Polar metabolites in cooked beef from pasture-finished versus grain-finished Black Angus cattle (positive-mode early-eluting LC-MS)

Pectoralis profundus muscle was collected from commercially raised Black Angus cattle either finished on Idaho rangeland and organic hay or finished on grain in a South Dakota feedlot. The meat was ground, cooked into patties, and profiled by untargeted reversed-phase LC-MS/MS in positive ion mode. The two systems also differed in age at slaughter (25–27 versus 18–22 months), region and slaughter facility, so the comparison is between whole production systems rather than diet alone.

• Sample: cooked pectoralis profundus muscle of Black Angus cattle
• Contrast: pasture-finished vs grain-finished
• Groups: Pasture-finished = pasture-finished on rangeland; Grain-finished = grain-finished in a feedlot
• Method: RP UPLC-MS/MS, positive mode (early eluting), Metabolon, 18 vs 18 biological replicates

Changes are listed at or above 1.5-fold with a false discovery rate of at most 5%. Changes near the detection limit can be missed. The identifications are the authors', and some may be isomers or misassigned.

Of 227 compounds compared, 40 were higher and 30 lower in “Pasture-finished” than in “Grain-finished”.

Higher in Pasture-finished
• Tyramine; 55-fold, 18/18 agree
• Benzoylcarnitine (tentative); 8.8-fold, 18/18 agree
• Homostachydrine (tentative); 5.3-fold, 18/18 agree
• Nicotinic acid; 4.3-fold, 18/18 agree
• Methionine sulfone; 3.5-fold, 18/18 agree
• N-Methylpipecolic acid; 3.3-fold, 16/18 agree
• gamma-Glutamylglutamic acid; 3.2-fold, 18/18 agree
• Ophthalmic acid; 3.1-fold, 18/18 agree
• 1-Methyl-4-imidazoleacetic acid; 3-fold, 18/18 agree
• Phenylacetylcarnitine; 2.5-fold, 18/18 agree
• Homoarginine; 2.1-fold, 18/18 agree
• gamma-Glutamylglycine; 2.1-fold, 18/18 agree
• Argininosuccinic acid; 2.1-fold, 18/18 agree
• N,N-Dimethyl-Pro-Pro; 2.1-fold, 18/18 agree
• dCMP; 2.1-fold, 16/18 agree
• Carboxyethyl-GABA; 2-fold, 16/18 agree
• gamma-Glutamylglutamine; 2-fold, 18/18 agree
• Glutamic acid 5-methyl ester; 2-fold, 17/18 agree
• Citrulline; 2-fold, 18/18 agree
• gamma-Glutamylmethionine; 2-fold, 18/18 agree
• Aspartic acid; 1.9-fold, 17/18 agree
• gamma-Glutamylvaline; 1.9-fold, 18/18 agree
• S-Lactoylglutathione; 1.8-fold, 14/18 agree
• 3-Amino-2-piperidone; 1.8-fold, 18/18 agree
• gamma-Glutamyllysine; 1.8-fold, 17/18 agree
• S-Methylmethionine; 1.7-fold, 18/18 agree
• 1-Methylhistamine; 1.7-fold, 16/18 agree
• gamma-Glutamylhistidine; 1.7-fold, 17/18 agree
• Ornithine; 1.7-fold, 18/18 agree
• gamma-Glutamyl-epsilon-lysine; 1.6-fold, 17/18 agree
• Guanidoacetic acid; 1.6-fold, 18/18 agree
• Argininic acid (tentative); 1.6-fold, 17/18 agree
• Leucylhydroxyproline (tentative); 1.6-fold, 18/18 agree
• Hydroxytrimethyllysine (tentative); 1.6-fold, 15/18 agree
• N1-Acetylspermidine or N8-Acetylspermidine; 1.6-fold, 18/18 agree
• N-Acetylglutamine; 1.5-fold, 17/18 agree
• Uracil; 1.5-fold, 16/18 agree
• 2-Oxoarginine (tentative); 1.5-fold, 18/18 agree
• ADMA or SDMA; 1.5-fold, 17/18 agree
• 3-Hydroxyisovalerylcarnitine; 1.5-fold, 18/18 agree

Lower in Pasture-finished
• CAR 4:1; 5.9-fold, 18/18 agree
• Imidazolepropionic acid; 3-fold, 18/18 agree
• 2,8-Quinolinediol; 2.9-fold, 18/18 agree
• Leucylglycine; 2.7-fold, 18/18 agree
• Nicotinamide riboside; 2.5-fold, 18/18 agree
• 5-Aminovaleric acid betaine; 2.4-fold, 18/18 agree
• Piperidine; 2.3-fold, 18/18 agree
• S-Methylcysteine sulfoxide; 2.3-fold, 18/18 agree
• Thiamine monophosphate; 2.3-fold, 18/18 agree
• Spermine; 2.3-fold, 18/18 agree
• Pyridoxamine 5'-phosphate; 2.1-fold, 18/18 agree
• Glutathione; 2.1-fold, 18/18 agree
• Indole-3-carboxaldehyde; 2-fold, 18/18 agree
• Homocysteine; 2-fold, 18/18 agree
• S-Methylcysteine; 2-fold, 18/18 agree
• Nicotinamide; 1.9-fold, 18/18 agree
• 3-Methoxytyrosine; 1.8-fold, 16/18 agree
• Glycylvaline; 1.8-fold, 18/18 agree
• Phe-Gly; 1.7-fold, 18/18 agree
• CDP-choline; 1.7-fold, 18/18 agree
• N-Acetylglucosaminylasparagine; 1.7-fold, 18/18 agree
• Formiminoglutamic acid; 1.6-fold, 16/18 agree
• S-Adenosylmethionine; 1.6-fold, 13/18 agree
• Valylglycine; 1.6-fold, 18/18 agree
• Methylsuccinoylcarnitine; 1.5-fold, 15/18 agree
• Hydroxyasparagine (tentative); 1.5-fold, 18/18 agree
• N4-Acetylcytidine; 1.5-fold, 15/18 agree
• 1-Methyl-5-imidazolelactic acid; 1.5-fold, 18/18 agree
• Glycylisoleucine; 1.5-fold, 18/18 agree
• Leucylglutamine (tentative); 1.5-fold, 16/18 agree

Many gamma-glutamyl dipeptides and the urea-cycle intermediates citrulline, ornithine, argininosuccinate and aspartate are higher in pasture-finished beef, while glutathione, S-adenosylmethionine and homocysteine are lower. Tyramine shows by far the largest difference; as a biogenic amine formed by decarboxylation, it can also reflect post-mortem handling and storage. Age, origin and processing plant differ along with diet, so individual differences cannot be assigned to feed alone.